**Glycine max LOC100783037 (Beta-glucosidase)**

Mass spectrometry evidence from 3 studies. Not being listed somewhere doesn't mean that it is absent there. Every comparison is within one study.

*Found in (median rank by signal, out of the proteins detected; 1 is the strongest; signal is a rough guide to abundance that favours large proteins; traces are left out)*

- root | no. 18 of 5500 (1 study)
- radicle | no. 410 of 3100 (1 study)
- leaf | no. 3700 of 7200 (1 study)

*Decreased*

- 50 mM CaCl2 vs water — radicles of germinating soybean seeds — 14× (n=3)
- flooding (2 days) vs non-flooded, in wild type — roots including hypocotyl of 4-day-old soybean seedlings, cultivar Enrei — 1.6× (n=3)
- flooding (2 days) vs non-flooded, in mutant line — roots including hypocotyl of 4-day-old soybean seedlings, flooding-tolerant mutant line — 1.6× (n=3)